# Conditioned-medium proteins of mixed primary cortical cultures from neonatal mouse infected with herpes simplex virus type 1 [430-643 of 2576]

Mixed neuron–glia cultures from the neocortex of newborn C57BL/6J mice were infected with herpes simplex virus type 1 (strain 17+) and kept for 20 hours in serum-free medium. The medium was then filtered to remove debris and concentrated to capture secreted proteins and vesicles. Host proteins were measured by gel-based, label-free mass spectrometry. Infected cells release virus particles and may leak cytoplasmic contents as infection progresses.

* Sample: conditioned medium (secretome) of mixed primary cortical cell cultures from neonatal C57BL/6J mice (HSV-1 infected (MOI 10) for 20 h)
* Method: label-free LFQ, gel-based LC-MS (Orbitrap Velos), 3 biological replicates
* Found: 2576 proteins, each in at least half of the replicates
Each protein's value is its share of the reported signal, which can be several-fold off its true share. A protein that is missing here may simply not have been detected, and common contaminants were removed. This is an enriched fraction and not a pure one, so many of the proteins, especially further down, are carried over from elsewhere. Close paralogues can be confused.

rank	gene	description	share (%)	annotated in
430	Ca2	Carbonic anhydrase 2	0.035	cytoplasm and cell membrane
431	Ppp1ca	Serine/threonine-protein phosphatase PP1-alpha catalytic subunit	0.035	cytoplasm and nucleus
432	Cstb	Cystatin-B	0.035	cytoplasm
433	Gsn	Gelsolin	0.035	cytoplasm and cytoskeleton
434	Rbm8a	RNA-binding protein 8A	0.035	nucleus and cytoplasm
435	Bax	Apoptosis regulator BAX	0.035	mitochondrion and cytoplasm
436	Esd	S-formylglutathione hydrolase	0.034	cytoplasm and cytoplasmic vesicle
437	Uchl3/Uchl4	Ubiquitin carboxyl-terminal hydrolase isozyme L3	0.034	cytoplasm
438	Map1lc3b	Microtubule-associated protein 1 light chain 3 beta	0.034	cytoplasmic vesicle and autophagosome membrane
439	Ap2a1	AP-2 complex subunit alpha-1	0.034	cell membrane and membrane
440	Magoh/Magohb	Protein mago nashi homolog	0.034	nucleus and cytoplasm
441	Npc2	NPC intracellular cholesterol transporter 2	0.034	secreted and endoplasmic reticulum
442	Eif2s1	Eukaryotic translation initiation factor 2 subunit 1	0.034	cytoplasm and stress granule
443	Ap1m1	AP-1 complex subunit mu-1	0.034	Golgi and cytoplasmic vesicle
444	H1-4	Histone H1.4	0.033	nucleus and chromosome
445	Rps3a	Small ribosomal subunit protein eS1	0.033	cytoplasm and nucleus
446	Rps16	Small ribosomal subunit protein uS9	0.033	cytoplasm and nucleus
447	Acot7	Cytosolic acyl coenzyme A thioester hydrolase	0.033	cytoplasm and cytosol
448	Atp1a2	Sodium/potassium-transporting ATPase subunit alpha-2	0.033	membrane and cell membrane
449	Tmsb4x	Thymosin beta-4	0.033	cytoplasm and cytoskeleton
450	Dpysl4	Dihydropyrimidinase-related protein 4	0.033	cytoplasm
451	Ppp2cb	Serine/threonine-protein phosphatase 2A catalytic subunit beta isoform	0.033	cytoplasm and nucleus
452	Mif	Macrophage migration inhibitory factor	0.033	secreted and cytoplasm
453	Ipo7	Importin-7	0.033	cytoplasm and nucleus
454	Ube2v2	Ubiquitin-conjugating enzyme E2 variant 2	0.033	
455	Tagln2	Transgelin-2	0.032	
456	Dnajc8	DnaJ homolog subfamily C member 8	0.032	nucleus
457	Arf1/Arf3	ADP-ribosylation factor 1	0.032	Golgi and synapse
458	Snrpd2	Small nuclear ribonucleoprotein Sm D2	0.032	cytoplasm and cytosol
459	Atp5f1a	ATP synthase F(1) complex subunit alpha, mitochondrial	0.032	mitochondrion and cell membrane
460	Eif4h	Eukaryotic translation initiation factor 4H	0.032	cytoplasm and perinuclear region
461	Glg1	Golgi apparatus protein 1	0.032	cell membrane and Golgi
462	Psmd6	26S proteasome non-ATPase regulatory subunit 6	0.032	
463	Gmfb	Glia maturation factor beta	0.032	
464	Phpt1	14 kDa phosphohistidine phosphatase	0.032	cytoplasm
465	Nlgn3	Neuroligin-3	0.032	cell membrane and synapse
466	Eif2s3x	Eukaryotic translation initiation factor 2 subunit 3, X-linked	0.032	cytoplasm and cytosol
467	Rps20	Small ribosomal subunit protein uS10	0.032	cytoplasm
468	Ipo9	Importin-9	0.032	cytoplasm and nucleus
469	Vps35	Vacuolar protein sorting-associated protein 35	0.032	cytoplasm and membrane
470	Myo6	Unconventional myosin-VI	0.031	Golgi and nucleus
471	Rida	2-iminobutanoate/2-iminopropanoate deaminase	0.031	cytoplasm and nucleus
472	Sf3a1	Splicing factor 3A subunit 1	0.031	nucleus
473	Fkbp4	Peptidyl-prolyl cis-trans isomerase FKBP4	0.031	cytoplasm and cytosol
474	Stx12	Syntaxin-12	0.031	endosome membrane and Golgi
475	Khsrp	Far upstream element-binding protein 2	0.031	nucleus and cytoplasm
476	Clic4	Chloride intracellular channel protein 4	0.031	cytoplasm and cytoskeleton
477	Sec23a	Protein transport protein Sec23A	0.031	cytoplasmic vesicle and copii-coated vesicle membrane
478	Eef1d	Elongation factor 1-delta	0.031	nucleus
479	Myh9	Myosin-9	0.031	cytoplasm and cytoskeleton
480	Nutf2	Nuclear transport factor 2	0.031	cytoplasm and cytosol
481	Blvrb	Flavin reductase (NADPH)	0.031	cytoplasm
482	Glo1	Lactoylglutathione lyase	0.031	
483	Psmd13	26S proteasome non-ATPase regulatory subunit 13	0.031	
484	Fam120b	Constitutive coactivator of peroxisome proliferator-activated receptor gamma	0.031	nucleus
485	Eif3a	Eukaryotic translation initiation factor 3 subunit A	0.031	cytoplasm and cytoskeleton
486	Pla2g7	Platelet-activating factor acetylhydrolase	0.03	secreted and extracellular space
487	Tnr	Tenascin-R	0.03	secreted and extracellular space
488	Adh5	Alcohol dehydrogenase class-3	0.03	cytoplasm
489	Rtn3	Reticulon-3	0.03	endoplasmic reticulum and Golgi
490	Rps18	Small ribosomal subunit protein uS13	0.03	cytoplasm
491	Cirbp	Cold-inducible RNA-binding protein	0.03	nucleus and nucleoplasm
492	Akr1b1	Aldo-keto reductase family 1 member B1	0.03	cytoplasm
493	Numa1	Nuclear mitotic apparatus protein 1	0.03	nucleus and nucleoplasm
494	Apex1	DNA repair nuclease/redox regulator APEX1	0.03	nucleus and nucleolus
495	Hnrnpa0	Heterogeneous nuclear ribonucleoprotein A0	0.029	nucleus
496	Sephs1	Selenide, water dikinase 1	0.029	cell membrane and nucleus
497	Prkcsh	Glucosidase 2 subunit beta	0.029	endoplasmic reticulum
498	Mydgf	Myeloid-derived growth factor	0.029	secreted and endoplasmic reticulum
499	Sh3bgrl3	SH3 domain-binding glutamic acid-rich-like protein 3	0.029	cytoplasm and cytosol
500	Rps12	Small ribosomal subunit protein eS12	0.029	nucleus and nucleolus
501	Psme3	Proteasome activator complex subunit 3	0.029	nucleus and cytoplasm
502	Tpp2	Tripeptidyl-peptidase 2	0.029	cytoplasm and nucleus
503	Dsp	Desmoplakin	0.029	cell junction and desmosome
504	Ppp3cb	Serine/threonine-protein phosphatase 2B catalytic subunit beta isoform	0.029	cytoplasm
505	Prdx4	Peroxiredoxin-4	0.029	cytoplasm and endoplasmic reticulum
506	Serbp1	SERPINE1 mRNA-binding protein 1	0.028	cytoplasm and nucleus
507	Fubp1	Far upstream element-binding protein 1	0.028	nucleus
508	Top2b	DNA topoisomerase 2-beta	0.028	nucleus and nucleolus
509	Ykt6	Synaptobrevin homolog YKT6	0.028	cytoplasm and cytosol
510	Pcmt1	Protein-L-isoaspartate(D-aspartate) O-methyltransferase	0.028	cytoplasm and cytosol
511	C4b	Complement C4-B	0.028	secreted and cell surface
512	Dhx9	ATP-dependent RNA helicase A	0.028	nucleus and nucleoplasm
513	Ipo4	Importin-4	0.028	cytoplasm and nucleus
514	Rsu1	Ras suppressor protein 1	0.028	
515	Sarnp	SAP domain-containing ribonucleoprotein	0.028	nucleus
516	Oat	Ornithine aminotransferase, mitochondrial	0.028	mitochondrion
517	Vapa	Vesicle-associated membrane protein-associated protein A	0.027	endoplasmic reticulum and cell membrane
518	Strap	Serine-threonine kinase receptor-associated protein	0.027	cytoplasm and nucleus
519	Cp	Ceruloplasmin	0.027	secreted
520	Cars1	Cysteine--tRNA ligase, cytoplasmic	0.027	cytoplasm
521	Tpr	Nucleoprotein TPR	0.027	nucleus and nuclear pore complex
522	Psmd1	26S proteasome non-ATPase regulatory subunit 1	0.027	
523	Sub1	Activated RNA polymerase II transcriptional coactivator p15	0.027	nucleus
524	Tagln3	Transgelin-3	0.027	
525	Nrdc	Nardilysin	0.027	mitochondrion and cell projection
526	Eif3i	Eukaryotic translation initiation factor 3 subunit I	0.027	cytoplasm
527	Uba2	SUMO-activating enzyme subunit 2	0.027	cytoplasm and nucleus
528	Crkl	Crk-like protein	0.027	
529	Cspg4	Chondroitin sulfate proteoglycan 4	0.026	cell membrane and apical cell membrane
530	Arpc5	Actin-related protein 2/3 complex subunit 5	0.026	cytoplasm and cytoskeleton
531	Snrpa1	U2 small nuclear ribonucleoprotein A'	0.026	nucleus
532	Eprs1	Bifunctional glutamate/proline--tRNA ligase	0.026	cytoplasm and cytosol
533	Ahsa1	Activator of 90 kDa heat shock protein ATPase homolog 1	0.026	cytoplasm and cytosol
534	Snrpb/Snrpn	Small nuclear ribonucleoprotein-associated protein B	0.026	cytoplasm and cytosol
535	Pa2g4	Proliferation-associated protein 2G4	0.025	cytoplasm and nucleus
536	Clstn1	Calsyntenin-1	0.025	postsynaptic cell membrane and endoplasmic reticulum
537	Scg3	Secretogranin-3	0.025	cytoplasmic vesicle and secretory vesicle
538	Adprh	ADP-ribosylhydrolase ARH1	0.025	
539	Hadh	Hydroxyacyl-coenzyme A dehydrogenase, mitochondrial	0.025	mitochondrion and nucleus
540	Nap1l1	Nucleosome assembly protein 1-like 1	0.025	nucleus and cytoplasm
541	Epdr1	Mammalian ependymin-related protein 1	0.025	lysosome and secreted
542	Hnrnpdl	Heterogeneous nuclear ribonucleoprotein D-like	0.025	nucleus and cytoplasm
543	Fh	Fumarate hydratase, mitochondrial	0.025	mitochondrion and cytoplasm
544	Hprt1	Hypoxanthine-guanine phosphoribosyltransferase	0.025	cytoplasm
545	Ola1	Obg-like ATPase 1	0.025	cytoplasm and nucleus
546	Rps8	Small ribosomal subunit protein eS8	0.025	cytoplasm and membrane
547	Rad23b	UV excision repair protein RAD23 homolog B	0.025	nucleus and cytoplasm
548	Rcn2	Reticulocalbin-2	0.024	endoplasmic reticulum
549	Znf207	BUB3-interacting and GLEBS motif-containing protein ZNF207	0.024	nucleus and chromosome
550	Lap3	Cytosol aminopeptidase	0.024	cytoplasm
551	Alad	Delta-aminolevulinic acid dehydratase	0.024	cytoplasm and cytosol
552	Ankrd35	Ankyrin repeat domain 35	0.024	
553	Arpc1a	Actin-related protein 2/3 complex subunit 1A	0.024	cytoplasm and cytoskeleton
554	Vps26b	Vacuolar protein sorting-associated protein 26B	0.024	cytoplasm and membrane
555	Ube2i	SUMO-conjugating enzyme UBC9	0.024	nucleus and cytoplasm
556	Nfasc	Neurofascin	0.024	cell membrane
557	Rab14	Ras-related protein Rab-14	0.024	recycling endosome and early endosome membrane
558	Cltb	Clathrin light chain B	0.024	cytoplasmic vesicle membrane and membrane
559	App	Amyloid-beta precursor protein	0.024	cell membrane and membrane
560	Alyref/Alyref2	THO complex subunit 4	0.024	nucleus and cytoplasm
561	Septin9	Septin-9	0.024	cytoplasm and cytoskeleton
562	Rps7	Small ribosomal subunit protein eS7	0.024	cytoplasm and cytoskeleton
563	Rpl22	Large ribosomal subunit protein eL22	0.024	cytoplasm
564	Arhgdib	Rho GDP-dissociation inhibitor 2	0.023	cytoplasm and cytosol
565	H2az2/H2az1	Histone H2A.V	0.023	nucleus and chromosome
566	Dars1	Aspartate--tRNA ligase, cytoplasmic	0.023	cytoplasm
567	Lyz2	Lysozyme C-2	0.023	secreted
568	Tbcb	Tubulin-folding cofactor B	0.023	cytoplasm and cytoskeleton
569	Pnma8b	PNMA family member 8B	0.023	
570	Eci1	Enoyl-CoA delta isomerase 1, mitochondrial	0.023	mitochondrion
571	Hnrnpl	Heterogeneous nuclear ribonucleoprotein L	0.023	nucleus and nucleoplasm
572	Adss2	Adenylosuccinate synthetase isozyme 2	0.023	cytoplasm and mitochondrion
573	Lmna	Prelamin-A/C	0.023	nucleus and nucleoplasm
574	Pdap1	28 kDa heat- and acid-stable phosphoprotein	0.023	
575	Csrp1	Cysteine and glycine-rich protein 1	0.023	nucleus
576	Gpm6a	Neuronal membrane glycoprotein M6-a	0.023	cell membrane and cell projection
577	Atp6v1d	V-type proton ATPase subunit D	0.023	membrane and cytoplasmic vesicle
578	Srsf3	Serine/arginine-rich splicing factor 3	0.022	nucleus and cytoplasm
579	Trim2	Tripartite motif-containing protein 2	0.022	cytoplasm
580	Cdc37	Hsp90 co-chaperone Cdc37	0.022	cytoplasm
581	Nucb1	Nucleobindin-1	0.022	Golgi and cytoplasm
582	Psmd5	26S proteasome non-ATPase regulatory subunit 5	0.022	
583	Cdv3	Protein CDV3	0.022	cytoplasm
584	Ptprf	Receptor-type tyrosine-protein phosphatase F	0.022	membrane
585	Tfrc	Transferrin receptor protein 1	0.022	cell membrane and melanosome
586	U2af2	Splicing factor U2AF 65 kDa subunit	0.022	nucleus
587	Ube2v1	Ubiquitin-conjugating enzyme E2 variant 1	0.022	nucleus
588	Hint1	Adenosine 5'-monophosphoramidase HINT1	0.022	cytoplasm and nucleus
589	Ptn	Pleiotrophin	0.022	secreted
590	Copa	Coatomer subunit alpha	0.021	cytoplasm and Golgi
591	Ptprs	Receptor-type tyrosine-protein phosphatase S	0.021	cell membrane and cell projection
592	Snrnp200	U5 small nuclear ribonucleoprotein 200 kDa helicase	0.021	nucleus
593	Aimp1	Aminoacyl tRNA synthase complex-interacting multifunctional protein 1	0.021	nucleus and cytoplasm
594	Rpl5	Large ribosomal subunit protein uL18	0.021	cytoplasm and nucleus
595	Nif3l1	NIF3-like protein 1	0.021	cytoplasm and nucleus
596	Vps26a	Vacuolar protein sorting-associated protein 26A	0.021	cytoplasm and endosome membrane
597	Cops5	COP9 signalosome complex subunit 5	0.021	cytoplasm and cytosol
598	Sugt1	Protein SGT1 homolog	0.021	cytoplasm and nucleus
599	Eif4b	Eukaryotic translation initiation factor 4B	0.021	
600	Ddt	D-dopachrome decarboxylase	0.021	cytoplasm
601	Eif3m	Eukaryotic translation initiation factor 3 subunit M	0.021	cytoplasm
602	Erh	Enhancer of rudimentary homolog	0.021	nucleus
603	Nedd8	Ubiquitin-like protein NEDD8	0.021	nucleus
604	Trnt1	CCA tRNA nucleotidyltransferase 1, mitochondrial	0.021	mitochondrion and cytoplasm
605	Eif4g2	Eukaryotic translation initiation factor 4 gamma 2	0.021	
606	Tmem132a	Transmembrane protein 132A	0.021	Golgi and endoplasmic reticulum
607	L1cam	Neural cell adhesion molecule L1	0.021	cell membrane and cell projection
608	Kif5b	Kinesin-1 heavy chain	0.021	cytoplasm and cytoskeleton
609	Nudt3	Diphosphoinositol polyphosphate phosphohydrolase 1	0.02	cytoplasm and nucleus
610	Ctsl	Procathepsin L	0.02	lysosome and apical cell membrane
611	Cntn1	Contactin-1	0.02	cell membrane
612	Lrrc4b	Leucine-rich repeat-containing protein 4B	0.02	membrane and presynaptic cell membrane
613	Fabp3	Fatty acid-binding protein, heart	0.02	cytoplasm
614	Gars1	Glycine--tRNA ligase	0.02	cytoplasm and mitochondrion
615	Bcas1	Breast carcinoma-amplified sequence 1 homolog	0.02	cytoplasm
616	Ddx42	ATP-dependent RNA helicase DDX42	0.02	cytoplasm and nucleus
617	Psmd7	26S proteasome non-ATPase regulatory subunit 7	0.02	
618	Eftud2	116 kDa U5 small nuclear ribonucleoprotein component	0.02	nucleus
619	Robo2	Roundabout homolog 2	0.02	membrane
620	Pfas	Phosphoribosylformylglycinamidine synthase	0.02	cytoplasm
621	Elavl2	ELAV-like protein 2	0.02	
622	Crip2	Cysteine-rich protein 2	0.02	
623	Myo18a	Unconventional myosin-XVIIIa	0.02	Golgi and cytoplasm
624	Fkbp2	Peptidyl-prolyl cis-trans isomerase FKBP2	0.02	endoplasmic reticulum
625	Rab2a	Ras-related protein Rab-2A	0.02	endoplasmic reticulum and melanosome
626	Aco1	Cytoplasmic aconitate hydratase	0.02	cytoplasm and cytosol
627	Cope	Coatomer subunit epsilon	0.02	cytoplasm and Golgi
628	Ap1g1	AP-1 complex subunit gamma-1	0.02	Golgi and cytoplasmic vesicle
629	Prkaca	cAMP-dependent protein kinase catalytic subunit alpha	0.02	cytoplasm and cell membrane
630	Api5	Apoptosis inhibitor 5	0.02	nucleus and cytoplasm
631	Tcea1	Transcription elongation factor A protein 1	0.02	nucleus
632	Hexb	Beta-hexosaminidase subunit beta	0.02	lysosome and cytoplasmic vesicle
633	Eif3f	Eukaryotic translation initiation factor 3 subunit F	0.02	cytoplasm
634	Gsr	Glutathione reductase, mitochondrial	0.019	mitochondrion and cytoplasm
635	Rpl27	Large ribosomal subunit protein eL27	0.019	cytoplasm and cytosol
636	Ap2m1	AP-2 complex subunit mu	0.019	cell membrane and membrane
637	Sf1	Splicing factor 1	0.019	nucleus
638	Tfg	TFG protein	0.019	
639	Pak2	Serine/threonine-protein kinase PAK 2	0.019	cytoplasm and nucleus
640	Add1	Alpha-adducin	0.019	cytoplasm and cytoskeleton
641	Rab5c	Ras-related protein Rab-5C	0.019	cell membrane and early endosome membrane
642	Gnpda1	Glucosamine-6-phosphate deaminase 1	0.019	cytoplasm
643	Rpl14	Large ribosomal subunit protein eL14	0.019	cytoplasm